## Gallus gallus VAV2, Uncharacterized protein [F1NG51]

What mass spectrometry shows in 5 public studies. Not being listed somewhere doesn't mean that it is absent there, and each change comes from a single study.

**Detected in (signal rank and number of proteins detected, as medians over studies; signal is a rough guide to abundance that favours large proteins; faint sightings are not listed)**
- bursa of Fabricius (Gallus gallus with Reticuloendotheliosis virus); #1500 of 5600 (1 study)
- midbrain; #1800 of 5800 (1 study)
- liver; #2600 of 5300 (1 study)
- DT40 cells; #3200 of 6100 (1 study)

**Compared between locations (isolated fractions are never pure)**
- migrasomes (collagen) vs cell body [Gallus gallus embryo cells]: 1.4x higher (n=3)